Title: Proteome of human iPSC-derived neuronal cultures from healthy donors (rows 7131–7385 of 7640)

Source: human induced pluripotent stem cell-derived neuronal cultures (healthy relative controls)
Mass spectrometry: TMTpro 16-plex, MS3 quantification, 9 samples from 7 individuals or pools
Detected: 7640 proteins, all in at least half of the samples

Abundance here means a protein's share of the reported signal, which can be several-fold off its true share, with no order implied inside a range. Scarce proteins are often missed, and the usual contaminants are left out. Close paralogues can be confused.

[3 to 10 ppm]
gene name	protein id	name
ABHD17A	Q96GS6	Alpha/beta hydrolase domain-containing protein 17A
ACVR1B	P36896	Activin receptor type-1B
AK6	Q9Y3D8	Adenylate kinase isoenzyme 6
ALG12	Q9BV10	Dol-P-Man:Man(7)GlcNAc(2)-PP-Dol alpha-1,6-mannosyltransferase
ALG3	Q92685	Dol-P-Man:Man(5)GlcNAc(2)-PP-Dol alpha-1,3-mannosyltransferase
AMACR	Q9UHK6	Alpha-methylacyl-CoA racemase
ANAPC10	Q9UM13	Anaphase-promoting complex subunit 10
ANKRD45	Q5TZF3	Ankyrin repeat domain-containing protein 45
AOX1	Q06278	Aldehyde oxidase
ATAD5	Q96QE3	ATPase family AAA domain-containing protein 5
ATF1	P18846	Cyclic AMP-dependent transcription factor ATF-1
ATP12A	P54707	Potassium-transporting ATPase alpha chain 2
C9orf40	Q8IXQ3	Uncharacterized protein C9orf40
C9orf72	Q96LT7	Guanine nucleotide exchange factor C9orf72
CAMKMT	Q7Z624	Calmodulin-lysine N-methyltransferase
CASKIN2	Q8WXE0	Caskin-2
CASP7	P55210	Caspase-7
CC2D1A	Q6P1N0	Coiled-coil and C2 domain-containing protein 1A
CC2D1B	Q5T0F9	Coiled-coil and C2 domain-containing protein 1B
CCDC28B	Q9BUN5	Coiled-coil domain-containing protein 28B
CCSAP	Q6IQ19	Centriole, cilia and spindle-associated protein
CELF5	Q8N6W0	CUGBP Elav-like family member 5
CERS6	Q6ZMG9	Ceramide synthase 6
CFAP97	Q9P2B7	Cilia- and flagella-associated protein 97
CPNE8	Q86YQ8	Copine-8
CRISPLD1	Q9H336	Cysteine-rich secretory protein LCCL domain-containing 1
CROT	Q9UKG9	Peroxisomal carnitine O-octanoyltransferase
CRPPA	A4D126	D-ribitol-5-phosphate cytidylyltransferase
CSNK1G1	Q9HCP0	Casein kinase I isoform gamma-1
CUEDC1	Q9NWM3	CUE domain-containing protein 1
DAB1	O75553	Disabled homolog 1
DENND2B	P78524	DENN domain-containing protein 2B
DES	P17661	Desmin
DESI2	Q9BSY9	Deubiquitinase DESI2
DGKH	Q86XP1	Diacylglycerol kinase eta
DLL3	Q9NYJ7	Delta-like protein 3
DNASE2	O00115	Deoxyribonuclease-2-alpha
DNMBP	Q6XZF7	Dynamin-binding protein
DTX4	Q9Y2E6	E3 ubiquitin-protein ligase DTX4
DZIP3	Q86Y13	E3 ubiquitin-protein ligase DZIP3
ENPP1	P22413	Ectonucleotide pyrophosphatase/phosphodiesterase family member 1
EPHB4	P54760	Ephrin type-B receptor 4
ETV3	P41162	ETS translocation variant 3
FERRY3	Q9NQ89	Ferry endosomal RAB5 effector complex subunit 3
FKRP	Q9H9S5	Ribitol 5-phosphate transferase FKRP
GAS1	P54826	Growth arrest-specific protein 1
GGACT	Q9BVM4	Gamma-glutamylaminecyclotransferase
GPATCH4	Q5T3I0	G patch domain-containing protein 4
GPC3	P51654	Glypican-3
GPR50	Q13585	Melatonin-related receptor
GSX1	Q9H4S2	GS homeobox 1
GTDC1	Q4AE62	tRNA-queuosine alpha-mannosyltransferase
GTPBP3	Q969Y2	5-taurinomethyluridine-[tRNA] synthase subunit GTPB3, mitochondrial
H3Y2	P0DPK5	Histone H3.X
HELZ2	Q9BYK8	3'-5' exoribonuclease HELZ2
HOOK1	Q9UJC3	Protein Hook homolog 1
HRC	P23327	Sarcoplasmic reticulum histidine-rich calcium-binding protein
ICE2	Q659A1	Little elongation complex subunit 2
IER3IP1	Q9Y5U9	Immediate early response 3-interacting protein 1
IMPA2	O14732	Inositol monophosphatase 2
INO80B	Q9C086	INO80 complex subunit B
INO80D	Q53TQ3	INO80 complex subunit D
IQGAP3	Q86VI3	Ras GTPase-activating-like protein IQGAP3
JADE3	Q92613	Protein Jade-3
KAT6B	Q8WYB5	Histone acetyltransferase KAT6B
KCNH2	Q12809	Voltage-gated inwardly rectifying potassium channel KCNH2
KIF7	Q2M1P5	Kinesin-like protein KIF7
KLHL8	Q9P2G9	Kelch-like protein 8
KMT5B	Q4FZB7	Histone-lysine N-methyltransferase KMT5B
KPNA5	O15131	Importin subunit alpha-6
LAMA5	O15230	Laminin subunit alpha-5
LDAF1	Q96B96	Lipid droplet assembly factor 1
LONRF2	Q1L5Z9	LON peptidase N-terminal domain and RING finger protein 2
LRFN1	Q9P244	Leucine-rich repeat and fibronectin type III domain-containing protein 1
LYST	Q99698	Lysosomal-trafficking regulator
MAP4K2	Q12851	Mitogen-activated protein kinase kinase kinase kinase 2
MBD2	Q9UBB5	Methyl-CpG-binding domain protein 2
MLXIP	Q9HAP2	MLX-interacting protein
MPPED2	Q15777	Metallophosphoesterase MPPED2
MRFAP1	Q9Y605	MORF4 family-associated protein 1
MTRF1L	Q9UGC7	Peptide chain release factor 1-like, mitochondrial
NADK	O95544	NAD kinase
NCKAP5L	Q9HCH0	Nck-associated protein 5-like
NDOR1	Q9UHB4	NADPH-dependent diflavin oxidoreductase 1
NME4	O00746	Nucleoside diphosphate kinase, mitochondrial
NOA1	Q8NC60	Nitric oxide-associated protein 1
NPRL3	Q12980	GATOR1 complex protein NPRL3
NPTXR	O95502	Neuronal pentraxin receptor
NRP2	O60462	Neuropilin-2
OTUD7A	Q8TE49	OTU domain-containing protein 7A
PCDH8	O95206	Protocadherin-8
PCGF6	Q9BYE7	Polycomb group RING finger protein 6
PDZRN4	Q6ZMN7	PDZ domain-containing RING finger protein 4
PFKFB4	Q16877	6-phosphofructo-2-kinase/fructose-2,6-bisphosphatase 4
PIGA	P37287	Phosphatidylinositol N-acetylglucosaminyltransferase subunit A
PIGN	O95427	GPI ethanolamine phosphate transferase 1
PISD	Q9UG56	Phosphatidylserine decarboxylase proenzyme, mitochondrial
PLPP6	Q8IY26	Polyisoprenoid diphosphate/phosphate phosphohydrolase PLPP6
PNPO	Q9NVS9	Pyridoxine-5'-phosphate oxidase
POLL	Q9UGP5	DNA polymerase lambda
POLRMT	O00411	DNA-directed RNA polymerase, mitochondrial
POU3F1	Q03052	POU domain, class 3, transcription factor 1
PPCDC	Q96CD2	Phosphopantothenoylcysteine decarboxylase
PRDM10	Q9NQV6	PR domain zinc finger protein 10
PRKD3	O94806	Serine/threonine-protein kinase D3
PRRG1	O14668	Transmembrane gamma-carboxyglutamic acid protein 1
PSD	A5PKW4	PH and SEC7 domain-containing protein 1
PTTG1	O95997	Securin
PUS3	Q9BZE2	tRNA pseudouridine(38/39) synthase
PYGM	P11217	Glycogen phosphorylase, muscle form
RAB34	Q9BZG1	Ras-related protein Rab-34
RAB36	O95755	Ras-related protein Rab-36
RAC3	P60763	Ras-related C3 botulinum toxin substrate 3
RASSF8	Q8NHQ8	Ras association domain-containing protein 8
RFX7	Q2KHR2	DNA-binding protein RFX7
RIOK3	O14730	Serine/threonine-protein kinase RIO3
RNF126	Q9BV68	E3 ubiquitin-protein ligase RNF126
RNF130	Q86XS8	E3 ubiquitin-protein ligase RNF130
RREB1	Q92766	Ras-responsive element-binding protein 1
RTN4R	Q9BZR6	Reticulon-4 receptor
SCOC	Q9UIL1	Short coiled-coil protein
SERPINB8	P50452	Serpin B8
SLC26A6	Q9BXS9	Solute carrier family 26 member 6
SLC35E1	Q96K37	Solute carrier family 35 member E1
SLIT2	O94813	Slit homolog 2 protein
SMIM7	Q9BQ49	Small integral membrane protein 7
SOBP	A7XYQ1	Sine oculis-binding protein homolog
SPAG5	Q96R06	Sperm-associated antigen 5
SPPL2A	Q8TCT8	Signal peptide peptidase-like 2A
ST8SIA3	O43173	Alpha-N-acetylneuraminate alpha-2,8-sialyltransferase ST8SIA3
STK11IP	Q8N1F8	Serine/threonine-protein kinase 11-interacting protein
SYNGAP1	Q96PV0	Ras/Rap GTPase-activating protein SynGAP
TAB3	Q8N5C8	TGF-beta-activated kinase 1 and MAP3K7-binding protein 3
TAF8	Q7Z7C8	Transcription initiation factor TFIID subunit 8
TCF7L1	Q9HCS4	Transcription factor 7-like 1
TENT4B	Q8NDF8	Terminal nucleotidyltransferase 4B
TEX2	Q8IWB9	Testis-expressed protein 2
TMEM132A	Q24JP5	Transmembrane protein 132A
TOR1B	O14657	Torsin-1B
TPGS1	Q6ZTW0	Tubulin polyglutamylase complex subunit 1
UBE2J2	Q8N2K1	Ubiquitin-conjugating enzyme E2 J2
UBN1	Q9NPG3	Ubinuclein-1
UCK1	Q9HA47	Uridine-cytidine kinase 1
UMAD1	C9J7I0	UBAP1-MVB12-associated (UMA)-domain containing protein 1
USB1	Q9BQ65	U6 snRNA phosphodiesterase 1
USP36	Q9P275	Ubiquitin carboxyl-terminal hydrolase 36
UXS1	Q8NBZ7	UDP-glucuronic acid decarboxylase 1
WEE1	P30291	Wee1-like protein kinase
WNT5B	Q9H1J7	Protein Wnt-5b
ZBTB12	Q9Y330	Zinc finger and BTB domain-containing protein 12
ZC3H12C	Q9C0D7	Probable ribonuclease ZC3H12C
ZC3H8	Q8N5P1	Zinc finger CCCH domain-containing protein 8
ZCCHC7	Q8N3Z6	Zinc finger CCHC domain-containing protein 7
ZDHHC5	Q9C0B5	Palmitoyltransferase ZDHHC5
ZNF407	Q9C0G0	Zinc finger protein 407
ZNF446	Q9NWS9	Zinc finger protein 446
ZNF507	Q8TCN5	Zinc finger protein 507
ZNF709	Q8N972	Zinc finger protein 709
ZNF84	P51523	Zinc finger protein 84
ZNF841	Q6ZN19	Zinc finger protein 841
ZNRF1	Q8ND25	E3 ubiquitin-protein ligase ZNRF1

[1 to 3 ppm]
gene	accession	name
ABHD17C	Q6PCB6	Alpha/beta hydrolase domain-containing protein 17C
ABTB3	A6QL63	Ankyrin repeat- and BTB/POZ domain-containing protein 3
ADI1	Q9BV57	Acireductone dioxygenase
AGAP2	Q99490	Arf-GAP with GTPase, ANK repeat and PH domain-containing protein 2
AGGF1	Q8N302	Angiogenic factor with G patch and FHA domains 1
ANKRD12	Q6UB98	Ankyrin repeat domain-containing protein 12
ANLN	Q9NQW6	Anillin
ANXA4	P09525	Annexin A4
ARAP1	Q96P48	Arf-GAP with Rho-GAP domain, ANK repeat and PH domain-containing protein 1
ARHGEF9	O43307	Rho guanine nucleotide exchange factor 9
ARMCX4	Q5H9R4	Armadillo repeat-containing X-linked protein 4
ASTN1	O14525	Astrotactin-1
ATP11B	Q9Y2G3	Phospholipid-transporting ATPase IF
BAHD1	Q8TBE0	Bromo adjacent homology domain-containing 1 protein
BCL11A	Q9H165	BCL11 transcription factor A
BHMT	Q93088	Betaine--homocysteine S-methyltransferase 1
BMPR2	Q13873	Bone morphogenetic protein receptor type-2
CBX6	O95503	Chromobox protein homolog 6
CCND2	P30279	G1/S-specific cyclin-D2
CDC20	Q12834	Cell division cycle protein 20 homolog
CDH13	P55290	Cadherin-13
CENPVL2	P0DPI3	Centromere protein V-like protein 2
COL26A1	Q96A83	Collagen alpha-1(XXVI) chain
CRAMP1	Q96RY5	Protein cramped-like
CRTAC1	Q9NQ79	Cartilage acidic protein 1
CSNK1D	P48730	Casein kinase I isoform delta
DCAF12	Q5T6F0	DDB1- and CUL4-associated factor 12
DNAJC18	Q9H819	DnaJ homolog subfamily C member 18
DTWD1	Q8N5C7	tRNA-uridine aminocarboxypropyltransferase 1
ESCO1	Q5FWF5	N-acetyltransferase ESCO1
FAIM	Q9NVQ4	Fas apoptotic inhibitory molecule 1
FAM53C	Q9NYF3	Protein FAM53C
FBXO44	Q9H4M3	F-box only protein 44
FN1	P02751	Fibronectin
FOXO3B	A0A2Z4LIS9	Forkhead box protein O3B
FSIP1	Q8NA03	Fibrous sheath-interacting protein 1
FYCO1	Q9BQS8	FYVE and coiled-coil domain-containing protein 1
GABRB3	P28472	Gamma-aminobutyric acid receptor subunit beta-3
GLCE	O94923	D-glucuronyl C5-epimerase
GNPTAB	Q3T906	N-acetylglucosamine-1-phosphotransferase subunits alpha/beta
HEPH	Q9BQS7	Hephaestin
HLA-B	P01889	HLA class I histocompatibility antigen, B alpha chain
HOMEZ	Q8IX15	Homeobox and leucine zipper protein Homez
ITGB5	P18084	Integrin beta-5
KIAA1549L	Q6ZVL6	UPF0606 protein KIAA1549L
KNL1	Q8NG31	Outer kinetochore KNL1 complex subunit KNL1
KNSTRN	Q9Y448	Small kinetochore-associated protein
LRP6	O75581	Low-density lipoprotein receptor-related protein 6
LRRTM4	Q86VH4	Leucine-rich repeat transmembrane neuronal protein 4
MIS18A	Q9NYP9	Protein Mis18-alpha
MKS1	Q9NXB0	Tectonic-like complex member MKS1
MLLT6	P55198	Protein AF-17
MYL1	P05976	Myosin light chain 1/3, skeletal muscle isoform
MYO5B	Q9ULV0	Unconventional myosin-Vb
NCOA1	Q15788	Nuclear receptor coactivator 1
NEU1	Q99519	Sialidase-1
NFKBIE	O00221	NF-kappa-B inhibitor epsilon
NUDT8	Q8WV74	Mitochondrial coenzyme A diphosphatase NUDT8
PCSK1	P29120	Neuroendocrine convertase 1
PECR	Q9BY49	Peroxisomal trans-2-enoyl-CoA reductase
PEX6	Q13608	Peroxisomal ATPase PEX6
PIGX	Q8TBF5	GPI alpha-1,4-mannosyltransferase I, stabilizing subunit
PIMREG	Q9BSJ6	Protein PIMREG
PLEKHA1	Q9HB21	Pleckstrin homology domain-containing family A member 1
PNMA8C	A0A1B0GUJ8	Paraneoplastic antigen-like protein 8C
POTEF	A5A3E0	POTE ankyrin domain family member F
PPIP5K1	Q6PFW1	Inositol hexakisphosphate and diphosphoinositol-pentakisphosphate kinase 1
PRDM16	Q9HAZ2	Histone-lysine N-methyltransferase PRDM16
PRKCG	P05129	Protein kinase C gamma type
RC3H2	Q9HBD1	Roquin-2
RPP14	O95059	Ribonuclease P protein subunit p14
SH2B2	O14492	SH2B adapter protein 2
SKA1	Q96BD8	SKA complex subunit 1
SLC35F6	Q8N357	Solute carrier family 35 member F6
SLC6A5	Q9Y345	Sodium- and chloride-dependent glycine transporter 2
SLC9A1	P19634	Sodium/hydrogen exchanger 1
SLC9A7	Q96T83	Sodium/hydrogen exchanger 7
SMARCD2	Q92925	SWI/SNF-related matrix-associated actin-dependent regulator of chromatin subfamily D member 2
SMYD2	Q9NRG4	N-lysine methyltransferase SMYD2
SORCS2	Q96PQ0	VPS10 domain-containing receptor SorCS2
SRSF8	Q9BRL6	Serine/arginine-rich splicing factor 8
TBL1X	O60907	F-box-like/WD repeat-containing protein TBL1X
THSD4	Q6ZMP0	Thrombospondin type-1 domain-containing protein 4
TIMMDC1	Q9NPL8	Complex I assembly factor TIMMDC1, mitochondrial
TLCD3B	Q71RH2	Ceramide synthase
TMCC2	O75069	Transmembrane and coiled-coil domains protein 2
TMEM131	Q92545	Transmembrane protein 131
TMEM135	Q86UB9	Transmembrane protein 135
UQCC4	Q4G0I0	Ubiquinol-cytochrome c reductase complex assembly factor 4
ZC3H10	Q96K80	Zinc finger CCCH domain-containing protein 10
ZNF177	Q13360	Zinc finger protein 177
ZNF180	Q9UJW8	Zinc finger protein 180
ZNF34	Q8IZ26	Zinc finger protein 34
ZNF624	Q9P2J8	Zinc finger protein 624